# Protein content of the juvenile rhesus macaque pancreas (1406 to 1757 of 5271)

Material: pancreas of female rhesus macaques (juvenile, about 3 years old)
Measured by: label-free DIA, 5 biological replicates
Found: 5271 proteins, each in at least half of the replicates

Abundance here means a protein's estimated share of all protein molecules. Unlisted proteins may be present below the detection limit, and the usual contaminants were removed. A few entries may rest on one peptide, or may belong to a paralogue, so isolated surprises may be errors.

| rank | gene or accession | description | abundance (ppm) |
| --- | --- | --- | --- |
| 1406 | CAMK2D | calcium/calmodulin-dependent protein kinase | 42 |
| 1407 | A0A1D5Q9F0 |  | 42 |
| 1408 | C14H11orf68 | Basophilic leukemia-expressed protein Bles03 | 42 |
| 1409 | LOC717595 | Metaxin-1 | 42 |
| 1410 | G7N6Y5 | Glycerol-3-phosphate dehydrogenase [NAD(+)] | 42 |
| 1411 | PAFAH1B1 | Platelet-activating factor acetylhydrolase IB subunit alpha | 42 |
| 1412 | NUDT5 | ADP-sugar pyrophosphatase | 42 |
| 1413 | RAP1B | small monomeric GTPase | 42 |
| 1414 | DKC1 | H/ACA ribonucleoprotein complex subunit DKC1 | 42 |
| 1415 | EGK_00555 | ADP-ribosylhydrolase ARH3 | 42 |
| 1416 | MGST3 | Glutathione S-transferase 3, mitochondrial | 42 |
| 1417 | USP14 | Ubiquitin carboxyl-terminal hydrolase | 42 |
| 1418 | HSPA13 | Heat shock 70 kDa protein 13 | 42 |
| 1419 | MAT2B | Methionine adenosyltransferase 2 subunit beta | 42 |
| 1420 | LSM12 | LSM12 homolog | 42 |
| 1421 | SGTA | Small glutamine-rich tetratricopeptide repeat-containing protein alpha | 41 |
| 1422 | F7EVM9 |  | 41 |
| 1423 | EGK_02919 | NIPSNAP domain-containing protein | 41 |
| 1424 | ABAT | 4-aminobutyrate aminotransferase | 41 |
| 1425 | GLG1 | Golgi apparatus protein 1 | 41 |
| 1426 | A0A1D5R9A4 |  | 41 |
| 1427 | SRRM2 | Serine/arginine repetitive matrix 2 | 41 |
| 1428 | SLTM | SAFB-like transcription modulator | 41 |
| 1429 | COQ8A | Atypical kinase COQ8A, mitochondrial | 41 |
| 1430 | TMX1 | Thioredoxin-related transmembrane protein 1 | 41 |
| 1431 | ALDH16A1 | Aldehyde dehydrogenase family 16 member A1 | 41 |
| 1432 | GSTT1 | glutathione transferase | 41 |
| 1433 | HRG | Histidine-rich glycoprotein | 41 |
| 1434 | A0A1D5Q2L0 |  | 41 |
| 1435 | A0A1D5QA62 |  | 41 |
| 1436 | GCDH | Glutaryl-CoA dehydrogenase, mitochondrial | 41 |
| 1437 | TM9SF4 | Transmembrane 9 superfamily member | 41 |
| 1438 | KYAT3 | Kynurenine--oxoglutarate transaminase 3 | 41 |
| 1439 | NOP56 | Nucleolar protein 56 | 41 |
| 1440 | GTF2I | General transcription factor II-I | 41 |
| 1441 | CFAP119 | Cilia and flagella associated protein 119 | 41 |
| 1442 | EGK_07189 | Protein transport protein sec16 | 41 |
| 1443 | CNDP1 | Cytosolic non-specific dipeptidase | 41 |
| 1444 | F6RW81 |  | 41 |
| 1445 | CKAP4 | Cytoskeleton-associated protein 4 | 40 |
| 1446 | CASK | Peripheral plasma membrane protein CASK | 40 |
| 1447 | A0A1D5RC58 |  | 40 |
| 1448 | PRPSAP2 | Phosphoribosyl pyrophosphate synthase-associated protein 2 | 40 |
| 1449 | SERPING1 | Plasma protease C1 inhibitor | 40 |
| 1450 | A0A1D5R289 |  | 40 |
| 1451 | EIF2D | Eukaryotic translation initiation factor 2D | 40 |
| 1452 | ADD3 | Gamma-adducin isoform b | 40 |
| 1453 | SERPINH1 | Serpin H1 | 40 |
| 1454 | ECHDC1 | Ethylmalonyl-CoA decarboxylase | 40 |
| 1455 | PITPNA | Phosphatidylinositol transfer protein alpha isoform | 40 |
| 1456 | MATR3 | Matrin-3 | 40 |
| 1457 | NIT1 | Deaminated glutathione amidase | 40 |
| 1458 | GART | Trifunctional purine biosynthetic protein adenosine-3 | 40 |
| 1459 | CYP20A1 | Cytochrome P450 20A1 | 40 |
| 1460 | F7B2E3 |  | 40 |
| 1461 | ANPEP | Aminopeptidase | 39 |
| 1462 | AP2S1 | AP-2 complex subunit sigma | 39 |
| 1463 | EIF2B3 | Translation initiation factor eIF2B subunit gamma | 39 |
| 1464 | EPB41L1 | Erythrocyte membrane protein band 4.1 like 1 | 39 |
| 1465 | HDHD2 | Haloacid dehalogenase-like hydrolase domain-containing protein 2 | 39 |
| 1466 | A0A1D5RHM5 |  | 39 |
| 1467 | NIBAN1 | Niban apoptosis regulator 1 | 39 |
| 1468 | COL15A1 | Collagen alpha-1(XV) chain | 39 |
| 1469 | HACD3 | Very-long-chain (3R)-3-hydroxyacyl-CoA dehydratase | 39 |
| 1470 | F6VSH3 |  | 39 |
| 1471 | HMGCL | Hydroxymethylglutaryl-CoA lyase, mitochondrial | 39 |
| 1472 | G7NGU1 |  | 39 |
| 1473 | ARHGAP18 | Rho GTPase-activating protein 18 | 39 |
| 1474 | NEMF | Ribosome quality control complex subunit NEMF | 39 |
| 1475 | COPS8 | COP9 signalosome complex subunit 8 | 39 |
| 1476 | S100A4 | Protein S100 | 39 |
| 1477 | CCDC124 | Coiled-coil domain containing 124 | 39 |
| 1478 | PPP1CB | Serine/threonine-protein phosphatase | 39 |
| 1479 | HEXB | Beta-hexosaminidase | 39 |
| 1480 | DNM1L | Dynamin-1-like protein | 39 |
| 1481 | COPS2 | COP9 signalosome complex subunit 2 | 39 |
| 1482 | FMNL2 | Formin like 2 | 39 |
| 1483 | LIPA | Lipase | 38 |
| 1484 | EGK_20384 | Peptidyl-prolyl cis-trans isomerase D | 38 |
| 1485 | TSPAN13 | Tetraspanin-13 | 38 |
| 1486 | DYNC1LI2 | Dynein light intermediate chain | 38 |
| 1487 | SYTL1 | Synaptotagmin-like protein 1 | 38 |
| 1488 | A0A1D5RIU6 |  | 38 |
| 1489 | TF | Serotransferrin | 38 |
| 1490 | EIF3M | Eukaryotic translation initiation factor 3 subunit M | 38 |
| 1491 | LSM3 | U6 snRNA-associated Sm-like protein LSm3 | 38 |
| 1492 | ESYT1 | Extended synaptotagmin-1 | 38 |
| 1493 | ARFGEF2 | ADP ribosylation factor guanine nucleotide exchange factor 2 | 38 |
| 1494 | NMRAL1 | NmrA-like family domain-containing protein 1 | 38 |
| 1495 | F7HAK4 |  | 38 |
| 1496 | SLC25A12 | Calcium-binding mitochondrial carrier protein Aralar1 | 38 |
| 1497 | ISOC1 | Isochorismatase domain-containing protein 1 | 38 |
| 1498 | SLC44A2 | Choline transporter-like protein | 38 |
| 1499 | ERO1A | ERO1-like protein alpha | 38 |
| 1500 | PPCS | Phosphopantothenate--cysteine ligase | 38 |
| 1501 | CAB39L | Calcium binding protein 39 like | 38 |
| 1502 | ACTR2 | Actin-related protein 2 | 38 |
| 1503 | H9FWB0 |  | 38 |
| 1504 | UFSP2 | Ufm1-specific protease 2 | 38 |
| 1505 | PPP1R7 | Protein phosphatase 1 regulatory subunit 7 | 38 |
| 1506 | FKBP1A | peptidylprolyl isomerase | 38 |
| 1507 | CPT2 | Carnitine O-palmitoyltransferase 2, mitochondrial | 38 |
| 1508 | CDC37 | Hsp90 co-chaperone Cdc37 | 38 |
| 1509 | PFKP | ATP-dependent 6-phosphofructokinase | 38 |
| 1510 | SSB | La ribonucleoprotein | 38 |
| 1511 | NBAS | Neuroblastoma-amplified sequence | 37 |
| 1512 | BRD4 | Bromodomain containing 4 | 37 |
| 1513 | UPF1 | Regulator of nonsense transcripts 1 | 37 |
| 1514 | OXCT1 | Succinyl-CoA:3-ketoacid-coenzyme A transferase | 37 |
| 1515 | F7CKN8 |  | 37 |
| 1516 | EGK_03771 | SAP domain-containing ribonucleoprotein | 37 |
| 1517 | A0A1D5QQW6 |  | 37 |
| 1518 | PSMD13 | 26S proteasome non-ATPase regulatory subunit 13 | 37 |
| 1519 | PDCD10 | Programmed cell death 10 | 37 |
| 1520 | DHX29 | ATP-dependent RNA helicase DHX29 | 37 |
| 1521 | ITGA5 | Integrin alpha-5 | 37 |
| 1522 | F7H4L0 |  | 37 |
| 1523 | LHPP | Phospholysine phosphohistidine inorganic pyrophosphate phosphatase | 37 |
| 1524 | EGK_12965 | AP-1 complex subunit gamma | 37 |
| 1525 | ALDH1A3 | Aldehyde dehydrogenase 1 family member A3 | 37 |
| 1526 | API5 | Apoptosis inhibitor 5 | 37 |
| 1527 | TPP2 | Tripeptidyl-peptidase 2 | 37 |
| 1528 | A0A1D5QJB5 |  | 37 |
| 1529 | JUP | Junction plakoglobin | 37 |
| 1530 | QPCTL | Glutaminyl-peptide cyclotransferase-like protein | 37 |
| 1531 | PDE12 | 2',5'-phosphodiesterase 12 | 37 |
| 1532 | UTRN | Utrophin | 37 |
| 1533 | F7HQD3 |  | 37 |
| 1534 | GBE1 | 1,4-alpha-glucan-branching enzyme | 37 |
| 1535 | PSMD3 | 26S proteasome non-ATPase regulatory subunit 3 | 37 |
| 1536 | ZMPSTE24 | CAAX prenyl protease | 36 |
| 1537 | A2M | Alpha-2-macroglobulin | 36 |
| 1538 | UROD | Uroporphyrinogen decarboxylase | 36 |
| 1539 | EGK_19969 | Copper homeostasis protein cutC homolog | 36 |
| 1540 | DPAGT1 | UDP-N-acetylglucosamine--dolichyl-phosphate N-acetylglucosaminephosphotransferase | 36 |
| 1541 | G3BP1 | Ras GTPase-activating protein-binding protein 1 | 36 |
| 1542 | CZIB | CXXC motif containing zinc binding protein | 36 |
| 1543 | F7HQM6 |  | 36 |
| 1544 | EGK_10871 | U1 small nuclear ribonucleoprotein 70 kDa | 36 |
| 1545 | CLNS1A | Methylosome subunit pICln | 36 |
| 1546 | RBM39 | RNA binding motif protein 39 | 36 |
| 1547 | A0A1I7Q478 |  | 36 |
| 1548 | SF3A1 | Splicing factor 3A subunit 1 | 36 |
| 1549 | A0A1D5Q3R9 |  | 36 |
| 1550 | CLYBL | Citramalyl-CoA lyase, mitochondrial | 36 |
| 1551 | CSDE1 | Cold shock domain-containing protein E1 | 36 |
| 1552 | FGA | Fibrinogen alpha chain | 36 |
| 1553 | CD36 | Platelet glycoprotein 4 | 36 |
| 1554 | DERL1 | Derlin | 36 |
| 1555 | SRSF11 | Serine and arginine rich splicing factor 11 | 36 |
| 1556 | CLIC4 | Chloride intracellular channel protein | 36 |
| 1557 | SUPT7L | STAGA complex 65 subunit gamma | 36 |
| 1558 | MRPL17 | Large ribosomal subunit protein bL17m | 36 |
| 1559 | TIAL1 | Nucleolysin TIAR | 36 |
| 1560 | ABHD10 | Palmitoyl-protein thioesterase ABHD10, mitochondrial | 35 |
| 1561 | SLC37A4 | Glucose-6-phosphate translocase isoform 2 | 35 |
| 1562 | ARPC1A | Actin-related protein 2/3 complex subunit | 35 |
| 1563 | PTGR2 | Prostaglandin reductase 2 | 35 |
| 1564 | DHODH | Haptoglobin | 35 |
| 1565 | VNN2 | Vanin 2 | 35 |
| 1566 | ADSL | Adenylosuccinate lyase | 35 |
| 1567 | A0A1D5Q2H6 |  | 35 |
| 1568 | CEP250 | Centrosomal protein 250 | 35 |
| 1569 | RUVBL2 | RuvB-like helicase | 35 |
| 1570 | AP3B1 | AP-3 complex subunit beta | 35 |
| 1571 | TOMM70 | Mitochondrial import receptor subunit TOM70 | 35 |
| 1572 | HTRA2 | Serine protease HTRA2, mitochondrial | 35 |
| 1573 | CCT5 | T-complex protein 1 subunit epsilon | 35 |
| 1574 | CA1 | Carbonic anhydrase | 35 |
| 1575 | FERMT2 | Fermitin family homolog 2 isoform 2 | 35 |
| 1576 | ASPN | Asporin | 35 |
| 1577 | EGK_05886 | 7-dehydrocholesterol reductase | 35 |
| 1578 | CSE1L | Exportin-2 | 35 |
| 1579 | EGK_12449 | DnaJ homolog subfamily A member 3, mitochondrial | 35 |
| 1580 | CAD | Carbamoyl-phosphate synthetase 2, aspartate transcarbamylase, and dihydroorotase | 35 |
| 1581 | TROVE2 | RNA-binding protein RO60 | 35 |
| 1582 | EGK_06873 | Adrenal ferredoxin | 35 |
| 1583 | TINAGL1 | Tubulointerstitial nephritis antigen-like isoform 1 | 35 |
| 1584 | AZGP1 | Zinc-alpha-2-glycoprotein | 35 |
| 1585 | A0A1D5QZN6 |  | 35 |
| 1586 | VPS29 | Vacuolar protein sorting-associated protein 29 | 35 |
| 1587 | DERL2 | Derlin | 35 |
| 1588 | F6V585 |  | 35 |
| 1589 | SAR1B | small monomeric GTPase | 35 |
| 1590 | A0A1D5R3Z1 |  | 35 |
| 1591 | A0A1D5QVR9 |  | 34 |
| 1592 | A0A1D5R3E6 |  | 34 |
| 1593 | SEC23A | Protein transport protein SEC23 | 34 |
| 1594 | HP1BP3 | Heterochromatin protein 1-binding protein 3 | 34 |
| 1595 | EGK_17166 | Clathrin light chain | 34 |
| 1596 | IDE | Insulin-degrading enzyme | 34 |
| 1597 | APOOL | MICOS complex subunit | 34 |
| 1598 | AQP11 | Aquaporin | 34 |
| 1599 | MLYCD | Malonyl-CoA decarboxylase, mitochondrial | 34 |
| 1600 | FBLN1 | Fibulin-1 | 34 |
| 1601 | TGFBI | Transforming growth factor-beta-induced protein ig-h3 | 34 |
| 1602 | SBDS | Ribosome maturation protein SBDS | 34 |
| 1603 | CRYL1 | L-gulonate 3-dehydrogenase | 34 |
| 1604 | SF3A3 | Splicing factor 3A subunit 3 | 34 |
| 1605 | A0A1D5QGI9 |  | 34 |
| 1606 | ILK | Scaffold protein ILK | 34 |
| 1607 | DAG1 | Dystroglycan 1 | 34 |
| 1608 | CAV1 | Caveolin-1 | 34 |
| 1609 | COASY | Bifunctional coenzyme A synthase | 34 |
| 1610 | TSN | Translin | 34 |
| 1611 | PITPNB | Phosphatidylinositol transfer protein beta isoform | 34 |
| 1612 | F6TLR3 |  | 34 |
| 1613 | A0A1D5RJ58 |  | 34 |
| 1614 | EGK_06115 | Neuroblast differentiation-associated protein AHNAK | 34 |
| 1615 | NDUFB5 | NADH dehydrogenase [ubiquinone] 1 beta subcomplex subunit 5, mitochondrial | 34 |
| 1616 | OTUB1 | Ubiquitin thioesterase OTUB1 | 34 |
| 1617 | UBQLN1 | Ubiquilin 1 | 33 |
| 1618 | COQ3 | Ubiquinone biosynthesis O-methyltransferase, mitochondrial | 33 |
| 1619 | GPX3 | Glutathione peroxidase | 33 |
| 1620 | GNAI1 | Guanine nucleotide-binding protein G(i) subunit alpha-1 | 33 |
| 1621 | ADHFE1 | Hydroxyacid-oxoacid transhydrogenase, mitochondrial | 33 |
| 1622 | AP2A1 | AP-2 complex subunit alpha | 33 |
| 1623 | VTN | Vitronectin | 33 |
| 1624 | A0A1D5Q539 |  | 33 |
| 1625 | CHMP4C | Charged multivesicular body protein 4C | 33 |
| 1626 | PARP14 | Poly [ADP-ribose] polymerase | 33 |
| 1627 | A0A1D5QBR1 |  | 33 |
| 1628 | FAM98B | Family with sequence similarity 98 member B | 33 |
| 1629 | TMEM65 | Transmembrane protein 65 | 33 |
| 1630 | PYGB | Alpha-1,4 glucan phosphorylase | 33 |
| 1631 | EGK_20722 | Ku domain-containing protein | 33 |
| 1632 | F7HET5 |  | 33 |
| 1633 | A0A1D5Q5D5 |  | 33 |
| 1634 | TNS3 | Tensin 3 | 33 |
| 1635 | UFD1 | Ubiquitin recognition factor in ER associated degradation 1 | 33 |
| 1636 | EGK_04557 | Endoplasmic reticulum junction formation protein lunapark | 33 |
| 1637 | ERI3 | ERI1 exoribonuclease 3 | 33 |
| 1638 | EGK_05830 | Mitochondrial glutamate carrier 1 | 33 |
| 1639 | SLC17A5 | Sialin | 33 |
| 1640 | ALYREF | Aly/REF export factor | 33 |
| 1641 | F6QUD5 |  | 33 |
| 1642 | FAF2 | FAS-associated factor 2 | 33 |
| 1643 | OVGP1 | Methylosome protein WDR77 | 33 |
| 1644 | XPO1 | Exportin-1 | 33 |
| 1645 | MYL1 | Myosin light chain 1/3, skeletal muscle isoform | 33 |
| 1646 | COA1 | Cytochrome c oxidase assembly factor 1 | 33 |
| 1647 | EIF4A2 | RNA helicase | 33 |
| 1648 | OSTF1 | Osteoclast-stimulating factor 1 | 33 |
| 1649 | HSD17B13 | 17beta-estradiol 17-dehydrogenase | 33 |
| 1650 | A0A1D5Q150 |  | 33 |
| 1651 | EGK_09938 | Endophilin-A2 | 32 |
| 1652 | CD2AP | CD2 associated protein | 32 |
| 1653 | TP53RK | non-specific serine/threonine protein kinase | 32 |
| 1654 | LYPLA2 | palmitoyl-protein hydrolase | 32 |
| 1655 | NECAP1 | Adaptin ear-binding coat-associated protein 1 | 32 |
| 1656 | SLC35B3 | Adenosine 3'-phospho 5'-phosphosulfate transporter 2 | 32 |
| 1657 | COX1 | Cytochrome c oxidase subunit 1 | 32 |
| 1658 | C12orf23 | Transmembrane protein 263 | 32 |
| 1659 | ARID2 | AT-rich interactive domain-containing protein 2 | 32 |
| 1660 | F7HC82 |  | 32 |
| 1661 | ACOT13 | Acyl-coenzyme A thioesterase 13 | 32 |
| 1662 | AMPD2 | AMP deaminase | 32 |
| 1663 | EGK_16293 | Sorbin and SH3 domain-containing protein 2 | 32 |
| 1664 | CASP3 | Caspase-3 | 32 |
| 1665 | MIA2 | Melanoma inhibitory activity protein 2 | 32 |
| 1666 | F7HI62 | Microtubule-associated proteins 1A/1B light chain 3B | 32 |
| 1667 | F6RIU8 |  | 32 |
| 1668 | THRAP3 | Thyroid hormone receptor associated protein 3 | 32 |
| 1669 | A0A1D5QEX3 |  | 32 |
| 1670 | PPAT | Amidophosphoribosyltransferase | 32 |
| 1671 | A0A1D5Q3T2 |  | 32 |
| 1672 | GMPR2 | GMP reductase | 32 |
| 1673 | RABGGTA | Geranylgeranyl transferase type-2 subunit alpha | 32 |
| 1674 | A0A1D5QUF4 |  | 31 |
| 1675 | STX5 | Syntaxin-5 | 31 |
| 1676 | SNTB2 | Beta-2-syntrophin | 31 |
| 1677 | PUF60 | Poly(U)-binding-splicing factor PUF60 | 31 |
| 1678 | OSGEP | N(6)-L-threonylcarbamoyladenine synthase | 31 |
| 1679 | A0A1D5R913 |  | 31 |
| 1680 | NUDT4 | diphosphoinositol-polyphosphate diphosphatase | 31 |
| 1681 | ARRB1 | Beta-arrestin-1 | 31 |
| 1682 | CAB39 | Calcium-binding protein 39 | 31 |
| 1683 | CPE | Carboxypeptidase E | 31 |
| 1684 | ITIH4 | Inter-alpha-trypsin inhibitor heavy chain 4 | 31 |
| 1685 | DIAPH2 | Diaphanous related formin 2 | 31 |
| 1686 | F6S235 |  | 31 |
| 1687 | SNX5 | Sorting nexin | 31 |
| 1688 | ELP5 | Elongator complex protein 5 | 31 |
| 1689 | FNDC3A | Fibronectin type-III domain-containing protein 3A | 31 |
| 1690 | INPP5D | phosphatidylinositol-3,4,5-trisphosphate 5-phosphatase | 31 |
| 1691 | GPS1 | COP9 signalosome complex subunit 1 | 31 |
| 1692 | LOC114669858 | Creatine kinase U-type, mitochondrial | 31 |
| 1693 | H1FX | Histone H1x | 31 |
| 1694 | AP2B1 | AP complex subunit beta | 31 |
| 1695 | EGK_19013 | Brefeldin A-inhibited guanine nucleotide-exchange protein 1 | 31 |
| 1696 | CSNK2B | Casein kinase II subunit beta | 31 |
| 1697 | EIF2AK2 | Interferon-induced, double-stranded RNA-activated protein kinase | 31 |
| 1698 | CRYZ | Quinone oxidoreductase | 31 |
| 1699 | MAP2K2 | Dual specificity mitogen-activated protein kinase kinase 2 | 31 |
| 1700 | TMEM167A | Protein kish | 31 |
| 1701 | A0A1D5Q209 |  | 31 |
| 1702 | FMNL3 | Formin-like protein 3 isoform 1 | 31 |
| 1703 | A0A1D5QUZ8 |  | 31 |
| 1704 | CRK | Adapter molecule crk | 31 |
| 1705 | EGK_04008 | CCHC-type domain-containing protein | 31 |
| 1706 | F6WHL1 |  | 30 |
| 1707 | ACACB | acetyl-CoA carboxylase | 30 |
| 1708 | A0A1D5Q4L1 |  | 30 |
| 1709 | PLD3 | 5'-3' exonuclease PLD3 | 30 |
| 1710 | SEPTIN9 | Septin 9 | 30 |
| 1711 | UCHL5 | ubiquitinyl hydrolase 1 | 30 |
| 1712 | ADPGK | ADP-dependent glucokinase | 30 |
| 1713 | RRAS | RAS related | 30 |
| 1714 | RHOC | Rho-related GTP-binding protein RhoC | 30 |
| 1715 | MYO3B | non-specific serine/threonine protein kinase | 30 |
| 1716 | YIPF3 | Protein YIPF3 | 30 |
| 1717 | AP1B1 | AP complex subunit beta | 30 |
| 1718 | KPNB1 | Importin subunit beta-1 | 30 |
| 1719 | CAVIN1 | Caveolae associated protein 1 | 30 |
| 1720 | COTL1 | Coactosin-like protein | 30 |
| 1721 | PSME3 | Proteasome activator complex subunit 3 | 30 |
| 1722 | BTF3 | Transcription factor BTF3 | 30 |
| 1723 | TOLLIP | Toll-interacting protein | 30 |
| 1724 | A0A1D5Q845 |  | 30 |
| 1725 | EGK_11636 | Aminomethyltransferase | 30 |
| 1726 | IPO7 | Importin 7 | 30 |
| 1727 | CPQ | Carboxypeptidase Q | 30 |
| 1728 | PECR | Peroxisomal trans-2-enoyl-CoA reductase | 30 |
| 1729 | F6WM46 |  | 30 |
| 1730 | SUGT1 | Protein SGT1 homolog | 30 |
| 1731 | DNTTIP1 | Deoxynucleotidyltransferase terminal-interacting protein 1 | 30 |
| 1732 | EGK_07118 | Thymocyte nuclear protein 1 | 30 |
| 1733 | RUSF1 | RUS family member 1 | 30 |
| 1734 | EGK_09520 | Gamma-soluble NSF attachment protein | 30 |
| 1735 | G6PD | Glucose-6-phosphate 1-dehydrogenase | 30 |
| 1736 | SDSL | L-serine deaminase | 30 |
| 1737 | A0A1D5RAI3 |  | 30 |
| 1738 | A0A1D5R6T2 |  | 30 |
| 1739 | F7HMJ1 |  | 30 |
| 1740 | SPTLC1 | Serine palmitoyltransferase 1 | 30 |
| 1741 | VPS26A | VPS26, retromer complex component A | 30 |
| 1742 | A0A1D5RL54 |  | 29 |
| 1743 | NDRG1 | N-myc downstream regulated 1 | 29 |
| 1744 | A0A1D5Q0P6 |  | 29 |
| 1745 | F7CYP9 |  | 29 |
| 1746 | A0A1D5QGA4 |  | 29 |
| 1747 | ARF5 | ADP-ribosylation factor | 29 |
| 1748 | MRPL34 | Large ribosomal subunit protein bL34m | 29 |
| 1749 | DNAJA2 | DnaJ homolog subfamily A member 2 | 29 |
| 1750 | GLRX | Glutaredoxin-1 | 29 |
| 1751 | F6XVV5 |  | 29 |
| 1752 | A0A1D5RE25 |  | 29 |
| 1753 | A0A1D5Q4F9 |  | 29 |
| 1754 | CAPRIN1 | Caprin-1 isoform 2 | 29 |
| 1755 | TJP2 | Tight junction protein 2 | 29 |
| 1756 | LCLAT1 | Lysocardiolipin acyltransferase 1 | 29 |
| 1757 | DERL3 | Derlin | 29 |